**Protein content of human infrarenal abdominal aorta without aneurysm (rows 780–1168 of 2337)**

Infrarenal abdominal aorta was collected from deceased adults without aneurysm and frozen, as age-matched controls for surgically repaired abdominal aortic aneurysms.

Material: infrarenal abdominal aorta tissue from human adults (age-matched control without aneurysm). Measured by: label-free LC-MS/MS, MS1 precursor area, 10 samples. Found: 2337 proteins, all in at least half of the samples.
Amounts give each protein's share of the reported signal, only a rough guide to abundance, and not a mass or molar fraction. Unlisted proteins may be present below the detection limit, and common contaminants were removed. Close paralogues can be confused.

| gene | description | share (ppm) |
| --- | --- | --- |
| SKP1 | S-phase kinase-associated protein 1 | 49 |
| MMP2 | 72 kDa type IV collagenase | 49 |
| CPA3 | Mast cell carboxypeptidase A | 48 |
| SSR4 | Translocon-associated protein subunit delta | 48 |
| AAMDC | Mth938 domain-containing protein | 48 |
| CRYL1 | Lambda-crystallin homolog | 48 |
| ROCK2 | Rho-associated protein kinase 2 | 48 |
| ETFA | Electron transfer flavoprotein subunit alpha, mitochondrial | 48 |
| HNRNPH3 | Heterogeneous nuclear ribonucleoprotein H3 | 48 |
| PSMC1 | 26S proteasome regulatory subunit 4 | 47 |
| ATP5F1D | ATP synthase F(1) complex subunit delta, mitochondrial | 47 |
| SERPINF2 | Alpha-2-antiplasmin | 47 |
| ITGA3 | Integrin alpha-3 | 47 |
| GSR | Glutathione reductase, mitochondrial | 47 |
| IGKV1-5 | Immunoglobulin kappa variable 1-5 | 47 |
| KLC1 | Kinesin light chain 1 | 47 |
| PSMC6 | 26S proteasome regulatory subunit 10B | 47 |
| PTPA | Serine/threonine-protein phosphatase 2A activator | 47 |
| MAPK3 | Mitogen-activated protein kinase 3 | 46 |
| ATP5F1C | ATP synthase F(1) complex subunit gamma, mitochondrial | 46 |
| SEPTIN8 | Septin-8 | 46 |
| UQCRC2 | Cytochrome b-c1 complex subunit 2, mitochondrial | 45 |
| SRSF1 | Serine/arginine-rich-splicing factor 1 | 45 |
| PSMB6 | Proteasome subunit beta type-6 | 45 |
| PSMD1 | 26S proteasome non-ATPase regulatory subunit 1 | 45 |
| TPP1 | Tripeptidyl-peptidase 1 | 45 |
| CPNE1 | Copine-1 | 45 |
| SUB1 | Activated RNA polymerase II transcriptional coactivator p15 | 45 |
| RAB18 | Ras-related protein Rab-18 | 45 |
| SUSD5 | Sushi domain-containing protein 5 | 45 |
| IGHV3-7 | Immunoglobulin heavy variable 3-7 | 44 |
| ADD1 | Alpha-adducin | 44 |
| CORO1A | Coronin-1A | 44 |
| CHMP4B | Charged multivesicular body protein 4b | 44 |
| POGLUT3 | Protein O-glucosyltransferase 3 | 44 |
| EDIL3 | EGF-like repeat and discoidin I-like domain-containing protein 3 | 44 |
| ATP1B3 | Sodium/potassium-transporting ATPase subunit beta-3 | 44 |
| ARL8A | ADP-ribosylation factor-like protein 8A | 44 |
| PAWR | PRKC apoptosis WT1 regulator protein | 44 |
| LMAN2 | Vesicular integral-membrane protein VIP36 | 44 |
| HP1BP3 | Heterochromatin protein 1-binding protein 3 | 43 |
| UBE2D3 | Ubiquitin-conjugating enzyme E2 D3 | 43 |
| TBCA | Tubulin-specific chaperone A | 43 |
| ARPC1A | Actin-related protein 2/3 complex subunit 1A | 43 |
| NAXE | NAD(P)H-hydrate epimerase | 43 |
| ECH1 | Delta(3,5)-Delta(2,4)-dienoyl-CoA isomerase, mitochondrial | 43 |
| SMOC2 | SPARC-related modular calcium-binding protein 2 | 43 |
| UFM1 | Ubiquitin-fold modifier 1 | 42 |
| HSD17B12 | Very-long-chain 3-oxoacyl-CoA reductase | 42 |
| AK3 | GTP:AMP phosphotransferase AK3, mitochondrial | 42 |
| SARS | Serine--tRNA ligase, cytoplasmic | 42 |
| ALDH1A2 | Retinal dehydrogenase 2 | 42 |
| IMPA1 | Inositol monophosphatase 1 | 42 |
| CD14 | Monocyte differentiation antigen CD14 | 42 |
| PEF1 | Peflin | 41 |
| COX4I1 | Cytochrome c oxidase subunit 4 isoform 1, mitochondrial | 41 |
| SFRP1 | Secreted frizzled-related protein 1 | 41 |
| PSMB2 | Proteasome subunit beta type-2 | 41 |
| FKBP3 | Peptidyl-prolyl cis-trans isomerase FKBP3 | 41 |
| NIT2 | Omega-amidase NIT2 | 41 |
| PIN1 | Peptidyl-prolyl cis-trans isomerase NIMA-interacting 1 | 41 |
| ALDH6A1 | Methylmalonate-semialdehyde/malonate-semialdehyde dehydrogenase [acylating], mitochondrial | 41 |
| DDX3X | ATP-dependent RNA helicase DDX3X | 41 |
| GATD3 | Glutamine amidotransferase-like class 1 domain-containing protein 3, mitochondrial | 41 |
| RPL18 | 60S ribosomal protein L18 | 41 |
| ACP1 | Low molecular weight phosphotyrosine protein phosphatase | 41 |
| ADSS1 | Adenylosuccinate synthetase isozyme 1 | 41 |
| TYMP | Thymidine phosphorylase | 40 |
| IGFALS | Insulin-like growth factor-binding protein complex acid labile subunit | 40 |
| RPL15 | Large ribosomal subunit protein eL15 | 40 |
| PSMB7 | Proteasome subunit beta type-7 | 40 |
| NAP1L1 | Nucleosome assembly protein 1-like 1 | 40 |
| PSMD10 | 26S proteasome non-ATPase regulatory subunit 10 | 40 |
| FTL | Ferritin light chain | 40 |
| CD163 | Scavenger receptor cysteine-rich type 1 protein M130 | 39 |
| ETFB | Electron transfer flavoprotein subunit beta | 39 |
| RAP1A | Ras-related protein Rap-1A | 39 |
| FH | Fumarate hydratase, mitochondrial | 39 |
| SAA4 | Serum amyloid A-4 protein | 39 |
| DLST | Dihydrolipoyllysine-residue succinyltransferase component of 2-oxoglutarate dehydrogenase complex, mitochondrial | 39 |
| ACAT1 | Acetyl-CoA acetyltransferase, mitochondrial | 39 |
| NARS1 | Asparagine--tRNA ligase, cytoplasmic | 39 |
| RECQL | ATP-dependent DNA helicase Q1 | 39 |
| SRSF7 | Serine/arginine-rich splicing factor 7 | 39 |
| RTRAF | RNA transcription, translation and transport factor protein | 39 |
| RAB6A | Ras-related protein Rab-6A | 38 |
| ILF2 | Interleukin enhancer-binding factor 2 | 38 |
| NDUFS1 | NADH-ubiquinone oxidoreductase 75 kDa subunit, mitochondrial | 38 |
| LAMA5 | Laminin subunit alpha-5 | 38 |
| APMAP | Adipocyte plasma membrane-associated protein | 38 |
| ENOPH1 | Enolase-phosphatase E1 | 38 |
| TUBA1C | Tubulin alpha-1C chain | 38 |
| PCBP2 | Poly(rC)-binding protein 2 | 38 |
| ANG | Angiogenin | 38 |
| ERO1A | ERO1-like protein alpha | 37 |
| NIBAN2 | Protein Niban 2 | 37 |
| ATOX1 | Copper transport protein ATOX1 | 37 |
| PA2G4 | Proliferation-associated protein 2G4 | 37 |
| ANK1 | Ankyrin-1 | 37 |
| IPO5 | Importin-5 | 37 |
| PSMB4 | Proteasome subunit beta type-4 | 37 |
| PROS1 | Vitamin K-dependent protein S | 37 |
| PTPN11 | Tyrosine-protein phosphatase non-receptor type 11 | 37 |
| CLTA | Clathrin light chain A | 37 |
| PGRMC2 | Membrane-associated progesterone receptor component 2 | 37 |
| APOL1 | Apolipoprotein L1 | 37 |
| DBN1 | Drebrin | 37 |
| NUCKS1 | Nuclear ubiquitous casein and cyclin-dependent kinase substrate 1 | 37 |
| RFTN1 | Raftlin | 36 |
| PSMD13 | 26S proteasome non-ATPase regulatory subunit 13 | 36 |
| C8G | Complement component C8 gamma chain | 36 |
| HDLBP | Vigilin | 36 |
| SAR1B | Small COPII coat GTPase SAR1B | 36 |
| TJP2 | Tight junction protein 2 | 36 |
| DDX17 | Probable ATP-dependent RNA helicase DDX17 | 36 |
| ILF3 | Interleukin enhancer-binding factor 3 | 35 |
| ASPH | Aspartyl/asparaginyl beta-hydroxylase | 35 |
| PSMD2 | 26S proteasome non-ATPase regulatory subunit 2 | 35 |
| DYNLRB1 | Dynein light chain roadblock-type 1 | 35 |
| C2 | Complement C2 | 35 |
| PPP1R7 | Protein phosphatase 1 regulatory subunit 7 | 35 |
| FIS1 | Mitochondrial fission 1 protein | 35 |
| STX12 | Syntaxin-12 | 35 |
| RPL3 | Large ribosomal subunit protein uL3 | 35 |
| TINAGL1 | Tubulointerstitial nephritis antigen-like | 35 |
| OXCT1 | Succinyl-CoA:3-ketoacid coenzyme A transferase 1, mitochondrial | 35 |
| LRRFIP1 | Leucine-rich repeat flightless-interacting protein 1 | 35 |
| HMGB2 | High mobility group protein B2 | 35 |
| RPL8 | Large ribosomal subunit protein uL2 | 34 |
| EPRS1 | Bifunctional glutamate/proline--tRNA ligase | 34 |
| FLOT2 | Flotillin-2 | 34 |
| PLIN4 | Perilipin-4 | 34 |
| UCC1 | Ependymin related protein 1 (Zebrafish), isoform CRA_b | 34 |
| SH3GLB1 | Endophilin-B1 | 34 |
| MPST | 3-mercaptopyruvate sulfurtransferase | 34 |
| GPX1 | Glutathione peroxidase 1 | 34 |
| FLII | Protein flightless-1 homolog | 34 |
| FILIP1L | Filamin A-interacting protein 1-like | 34 |
| STRAP | Serine-threonine kinase receptor-associated protein | 34 |
| CAMK2G | Calcium/calmodulin-dependent protein kinase type II subunit gamma | 34 |
| S100B | Protein S100-B | 34 |
| PTGR1 | Prostaglandin reductase 1 | 34 |
| PDCD5 | Programmed cell death protein 5 | 34 |
| PSMB3 | Proteasome subunit beta type-3 | 34 |
| RPS14 | Small ribosomal subunit protein uS11 | 34 |
| F8W031 | DUF3456 domain-containing protein | 34 |
| EPB42 | Protein 4.2 | 33 |
| ENPP1 | Ectonucleotide pyrophosphatase/phosphodiesterase family member 1 | 33 |
| PDXK | Pyridoxal kinase | 33 |
| NAP1L4 | Nucleosome assembly protein 1-like 4 | 33 |
| CYRIB | CYFIP-related Rac1 interactor B | 33 |
| SYPL1 | Synaptophysin-like protein 1 | 33 |
| ACAA2 | 3-ketoacyl-CoA thiolase, mitochondrial | 33 |
| LIMS2 | LIM and senescent cell antigen-like-containing domain protein 2 | 33 |
| IGFBP6 | Insulin-like growth factor-binding protein 6 | 33 |
| RBMX | RNA-binding motif protein, X chromosome | 33 |
| RAB21 | Ras-related protein Rab-21 | 33 |
| HNRNPR | Heterogeneous nuclear ribonucleoprotein R | 33 |
| OXSR1 | Serine/threonine-protein kinase OSR1 | 33 |
| NSFL1C | NSFL1 cofactor p47 | 33 |
| SDHA | Succinate dehydrogenase [ubiquinone] flavoprotein subunit, mitochondrial | 33 |
| NCALD | Neurocalcin-delta | 33 |
| AP2B1 | AP-2 complex subunit beta | 33 |
| RTN1 | Reticulon-1 | 33 |
| RNPEP | Aminopeptidase B | 33 |
| FAM114A1 | Protein NOXP20 | 32 |
| CTNNB1 | Catenin beta-1 | 32 |
| TMED2 | Transmembrane emp24 domain-containing protein 2 | 32 |
| SND1 | Staphylococcal nuclease domain-containing protein 1 | 32 |
| RPL27A | Large ribosomal subunit protein uL15 | 32 |
| NACA | Nascent polypeptide-associated complex subunit alpha, muscle-specific form | 32 |
| PDHB | Pyruvate dehydrogenase E1 component subunit beta, mitochondrial | 32 |
| LRRC59 | Leucine-rich repeat-containing protein 59 | 32 |
| VBP1 | Prefoldin subunit 3 | 32 |
| ARCN1 | Archain 1, isoform CRA_a | 32 |
| RPS25 | Small ribosomal subunit protein eS25 | 32 |
| AFM | Afamin | 32 |
| PEPD | Xaa-Pro dipeptidase | 32 |
| CYFIP1 | Cytoplasmic FMR1-interacting protein 1 | 32 |
| UGGT1 | UDP-glucose:glycoprotein glucosyltransferase 1 | 32 |
| GPNMB | Transmembrane glycoprotein NMB | 32 |
| FN3KRP | Ketosamine-3-kinase | 32 |
| PAK2 | Serine/threonine-protein kinase PAK 2 | 31 |
| TRIP10 | Cdc42-interacting protein 4 | 31 |
| RPS8 | Small ribosomal subunit protein eS8 | 31 |
| COL15A1 | Collagen alpha-1(XV) chain | 31 |
| PSMC2 | 26S proteasome regulatory subunit 7 | 31 |
| YAP1 | Transcriptional coactivator YAP1 | 31 |
| QSOX1 | Sulfhydryl oxidase 1 | 31 |
| ROCK1 | Rho-associated protein kinase 1 | 31 |
| ATP1B1 | Sodium/potassium-transporting ATPase subunit beta-1 | 31 |
| ERP44 | Endoplasmic reticulum resident protein 44 | 31 |
| SUCLG2 | Succinate--CoA ligase [GDP-forming] subunit beta, mitochondrial | 31 |
| CPPED1 | Serine/threonine-protein phosphatase CPPED1 | 31 |
| RPL22 | Large ribosomal subunit protein eL22 | 31 |
| CZIB | CXXC motif containing zinc binding protein | 31 |
| C1QBP | Complement component 1 Q subcomponent-binding protein, mitochondrial | 31 |
| SNX1 | Sorting nexin-1 | 30 |
| TXNL1 | Thioredoxin-like protein 1 | 30 |
| JCHAIN | Immunoglobulin J chain | 30 |
| RPS17 | Small ribosomal subunit protein eS17 | 30 |
| HPRT1 | Hypoxanthine-guanine phosphoribosyltransferase | 30 |
| HDGFL3 | Hepatoma-derived growth factor-related protein 3 | 30 |
| BLMH | Bleomycin hydrolase | 30 |
| SDHB | Succinate dehydrogenase [ubiquinone] iron-sulfur subunit, mitochondrial | 30 |
| RPS7 | Small ribosomal subunit protein eS7 | 30 |
| SEPT10 | Septin 10, isoform CRA_c | 30 |
| CA3 | Carbonic anhydrase 3 | 30 |
| RPL23A | 60S ribosomal protein L23a | 30 |
| RPL34 | Large ribosomal subunit protein eL34 | 30 |
| XPO1 | Exportin-1 | 30 |
| DARS1 | Aspartate--tRNA ligase, cytoplasmic | 29 |
| ARL3 | ADP-ribosylation factor-like protein 3 | 29 |
| CNTN1 | Contactin-1 | 29 |
| GALM | Galactose mutarotase | 29 |
| TMPO | Lamina-associated polypeptide 2, isoforms beta/gamma | 29 |
| CTSG | Cathepsin G | 29 |
| ENAH | Protein enabled homolog | 29 |
| NAGA | Alpha-N-acetylgalactosaminidase | 29 |
| MAT2A | S-adenosylmethionine synthase isoform type-2 | 29 |
| NSF | Vesicle-fusing ATPase | 29 |
| RAI14 | Ankycorbin | 29 |
| H1-0 | Histone H1.0 | 29 |
| ATP5MG | ATP synthase F(0) complex subunit g, mitochondrial | 29 |
| UBE2K | Ubiquitin-conjugating enzyme E2 K | 29 |
| MRC2 | C-type mannose receptor 2 | 29 |
| ATP5J2-PTCD1 | Pentatricopeptide repeat-containing protein 1, mitochondrial | 29 |
| FAH | Fumarylacetoacetase | 29 |
| ATP6V1B2 | V-type proton ATPase subunit B, brain isoform | 29 |
| MARCKS | Myristoylated alanine-rich C-kinase substrate | 29 |
| CTPS1 | CTP synthase 1 | 28 |
| COX5A | Cytochrome c oxidase subunit 5A, mitochondrial | 28 |
| SLC25A24 | Mitochondrial adenyl nucleotide antiporter SLC25A24 | 28 |
| PLPBP | Pyridoxal phosphate homeostasis protein | 28 |
| RPS21 | Small ribosomal subunit protein eS21 | 28 |
| KLKB1 | Plasma kallikrein heavy chain | 28 |
| PHB2 | Prohibitin-2 | 28 |
| RPS9 | Small ribosomal subunit protein uS4 | 28 |
| TSG101 | Tumor susceptibility gene 101 protein | 28 |
| CHCHD3 | Coiled-coil-helix-coiled-coil-helix domain-containing protein 3, mitochondrial | 28 |
| ADD3 | Gamma-adducin | 28 |
| LAMP2 | Lysosome-associated membrane glycoprotein 2 | 28 |
| RPL23 | Large ribosomal subunit protein uL14 | 28 |
| DYNC1LI2 | Cytoplasmic dynein 1 light intermediate chain 2 | 28 |
| SNX5 | Sorting nexin-5 | 28 |
| TNFRSF11B | Tumor necrosis factor receptor superfamily member 11B | 27 |
| VPS29 | Vacuolar protein sorting-associated protein 29 | 27 |
| TNS3 | Tensin-3 | 27 |
| EIF2S1 | Eukaryotic translation initiation factor 2 subunit 1 | 27 |
| PABPC1 | Polyadenylate-binding protein 1 | 27 |
| KPNA4 | Importin subunit alpha-3 | 27 |
| SUCLG1 | Succinate--CoA ligase [ADP/GDP-forming] subunit alpha, mitochondrial | 27 |
| SSR1 | Translocon-associated protein subunit alpha | 27 |
| SRSF3 | Serine/arginine-rich splicing factor 3 | 27 |
| IFITM3 | Interferon-induced transmembrane protein 3 | 27 |
| FLOT1 | Flotillin-1 | 27 |
| PCBD1 | Pterin-4-alpha-carbinolamine dehydratase | 27 |
| PPP2R2A | Serine/threonine-protein phosphatase 2A 55 kDa regulatory subunit B alpha isoform | 27 |
| EMD | Emerin | 27 |
| DNPEP | Aspartyl aminopeptidase | 27 |
| CAMK2D | Calcium/calmodulin-dependent protein kinase type II subunit delta | 27 |
| VAT1L | Synaptic vesicle membrane protein VAT-1 homolog-like | 27 |
| ACSL1 | Long-chain-fatty-acid--CoA ligase 1 | 27 |
| ISYNA1 | Inositol-3-phosphate synthase 1 | 27 |
| YARS1 | Tyrosine--tRNA ligase, cytoplasmic | 26 |
| EIF5 | Eukaryotic translation initiation factor 5 | 26 |
| BDH2 | Dehydrogenase/reductase SDR family member 6 | 26 |
| STAT1 | Signal transducer and activator of transcription 1-alpha/beta | 26 |
| PRPS1 | Ribose-phosphate pyrophosphokinase 1 | 26 |
| ACOT9 | Acyl-coenzyme A thioesterase 9, mitochondrial | 26 |
| TOLLIP | Toll-interacting protein | 26 |
| TNPO1 | Transportin-1 | 26 |
| GOT2 | Aspartate aminotransferase, mitochondrial | 26 |
| SNX9 | Sorting nexin-9 | 25 |
| BSG | Basigin | 25 |
| RPL17 | Large ribosomal subunit protein uL22 | 25 |
| RPL7A | Large ribosomal subunit protein eL8 | 25 |
| GRB2 | Growth factor receptor-bound protein 2 | 25 |
| NANS | N-acetylneuraminate-9-phosphate synthase | 25 |
| HNRNPUL2 | Heterogeneous nuclear ribonucleoprotein U-like protein 2 | 25 |
| CIRBP | Cold inducible RNA binding protein, isoform CRA_c | 25 |
| GSS | Glutathione synthetase | 25 |
| BZW1 | eIF5-mimic protein 2 | 25 |
| ENG | Endoglin | 25 |
| DHX9 | ATP-dependent RNA helicase A | 25 |
| H7BZT4 | Uncharacterized protein | 25 |
| IGHV3-23 | Immunoglobulin heavy variable 3-23 | 25 |
| PNP | Purine nucleoside phosphorylase | 25 |
| ENDOD1 | Endonuclease domain-containing 1 protein | 24 |
| FARSB | Phenylalanine--tRNA ligase beta subunit | 24 |
| SERBP1 | SERPINE1 mRNA-binding protein 1 | 24 |
| ITGB2 | Integrin beta-2 | 24 |
| EPX | Eosinophil peroxidase | 24 |
| ALDH3A2 | Aldehyde dehydrogenase family 3 member A2 | 24 |
| SLC2A1 | Solute carrier family 2, facilitated glucose transporter member 1 | 24 |
| COX6C | Cytochrome c oxidase subunit 6C | 24 |
| COL4A2 | Collagen alpha-2(IV) chain | 24 |
| HLA-DRB1 | HLA class II histocompatibility antigen, DRB1 beta chain | 24 |
| ME1 | NADP-dependent malic enzyme | 24 |
| GET3 | ATPase GET3 | 24 |
| NHLRC2 | NHL repeat-containing protein 2 | 24 |
| COPS4 | COP9 signalosome complex subunit 4 | 24 |
| TMOD1 | Tropomodulin-1 | 24 |
| EIF4A1 | Eukaryotic initiation factor 4A-I | 24 |
| XPNPEP1 | Xaa-Pro aminopeptidase 1 | 24 |
| METTL7A | Methyltransferase-like protein 7A | 24 |
| C1orf198 | Uncharacterized protein C1orf198 | 24 |
| OSTF1 | Osteoclast-stimulating factor 1 | 24 |
| SLC25A1 | Tricarboxylate transport protein, mitochondrial | 24 |
| SERPINE2 | Glia-derived nexin | 24 |
| GFPT1 | Glutamine--fructose-6-phosphate aminotransferase [isomerizing] 1 | 24 |
| MATR3 | Matrin-3 | 24 |
| SSBP1 | Single-stranded DNA-binding protein, mitochondrial | 24 |
| TIMP1 | Metalloproteinase inhibitor 1 | 24 |
| RDX | Radixin | 24 |
| S100A16 | Protein S100-A16 | 24 |
| SELENOP | Selenoprotein P | 24 |
| VARS1 | Valine--tRNA ligase | 24 |
| NUCB2 | Nucleobindin-2 | 24 |
| APEH | Acylamino-acid-releasing enzyme | 24 |
| QDPR | Dihydropteridine reductase | 24 |
| VWA5A | von Willebrand factor A domain-containing protein 5A | 24 |
| RO60 | RNA-binding protein RO60 | 23 |
| MAP2K1 | Dual specificity mitogen-activated protein kinase kinase 1 | 23 |
| ITPR1 | Inositol 1,4,5-trisphosphate-gated calcium channel ITPR1 | 23 |
| FERMT3 | Fermitin family homolog 3 | 23 |
| TKFC | Triokinase/FMN cyclase | 23 |
| DNAJB4 | DnaJ homolog subfamily B member 4 | 23 |
| QARS1 | Glutamine--tRNA ligase | 23 |
| CTHRC1 | Collagen triple helix repeat-containing protein 1 | 23 |
| LMNB1 | Lamin-B1 | 23 |
| EML2 | Echinoderm microtubule-associated protein-like 2 | 23 |
| SERPINA6 | Corticosteroid-binding globulin | 23 |
| GNB4 | Guanine nucleotide-binding protein subunit beta-4 | 23 |
| STMN1 | Stathmin | 23 |
| GUK1 | Guanylate kinase | 23 |
| RPS16 | Small ribosomal subunit protein uS9 | 23 |
| UBE2M | NEDD8-conjugating enzyme Ubc12 | 23 |
| ABRACL | Costars family protein ABRACL | 23 |
| IARS2 | Isoleucine--tRNA ligase, mitochondrial | 23 |
| CD99 | CD99 antigen | 23 |
| NPTN | Neuroplastin | 23 |
| PPT1 | Palmitoyl-protein thioesterase 1 | 23 |
| PRKRA | Interferon-inducible double-stranded RNA-dependent protein kinase activator A | 22 |
| SEC23A | Protein transport protein Sec23A | 22 |
| SNTB2 | Beta-2-syntrophin | 22 |
| EIF6 | Eukaryotic translation initiation factor 6 | 22 |
| HARS1 | Histidine--tRNA ligase, cytoplasmic | 22 |
| CS | Citrate synthase, mitochondrial | 22 |
| NAPRT | Nicotinate phosphoribosyltransferase | 22 |
| CRKL | Crk-like protein | 22 |
| LRPPRC | Leucine-rich PPR motif-containing protein, mitochondrial | 22 |
| C19orf10 | UPF0556 protein C19orf10 | 22 |
| PSMD4 | 26S proteasome non-ATPase regulatory subunit 4 | 22 |
| LMAN1 | Protein ERGIC-53 | 22 |
| RCN3 | Reticulocalbin-3 | 22 |
| TXNDC17 | Thioredoxin domain-containing protein 17 | 22 |
| MPO | Myeloperoxidase | 22 |
| CPQ | Carboxypeptidase Q | 22 |
| SRM | Spermidine synthase | 21 |
| SRSF2 | Serine/arginine-rich splicing factor 2 | 21 |
| ARF6 | ADP-ribosylation factor 6 | 21 |
| PIP4K2A | Phosphatidylinositol 5-phosphate 4-kinase type-2 alpha | 21 |
| SELENOM | Selenoprotein M | 21 |
| COPB2 | Coatomer subunit beta' | 21 |
| BAG2 | BAG family molecular chaperone regulator 2 | 21 |
| COMMD3 | COMM domain-containing protein 3 | 21 |
| CAVIN2 | Caveolae-associated protein 2 | 21 |
| RHOG | Rho-related GTP-binding protein RhoG | 21 |
| ADGRE5 | Adhesion G protein-coupled receptor E5 | 21 |
| SGCB | Beta-sarcoglycan | 21 |
| RARRES2 | Retinoic acid receptor responder protein 2 | 21 |
| GMFB | Glia maturation factor beta | 21 |
| LMNB2 | Lamin B2, isoform CRA_a | 21 |
| RPL13A | 60S ribosomal protein L13a | 21 |
| NCKAP1 | Nck-associated protein 1 | 21 |
| SAR1A | Small COPII coat GTPase SAR1A | 21 |
| CD81 | CD81 antigen | 21 |
| PFDN6 | Prefoldin subunit 6 | 21 |
| IST1 | IST1 homolog | 20 |
| NUDC | Nuclear migration protein nudC | 20 |
| EIF1 | Eukaryotic translation initiation factor 1 | 20 |
| MAPRE2 | Microtubule-associated protein RP/EB family member 2 | 20 |
| SERPINA7 | Thyroxine-binding globulin | 20 |
| IGHV4-34 | Immunoglobulin heavy variable 4-34 | 20 |
| PMVK | Phosphomevalonate kinase | 20 |
| GNAQ | Guanine nucleotide-binding protein G(q) subunit alpha | 20 |
| YBX1 | Nuclease-sensitive element-binding protein 1 | 20 |
| COPS2 | COP9 signalosome complex subunit 2 | 20 |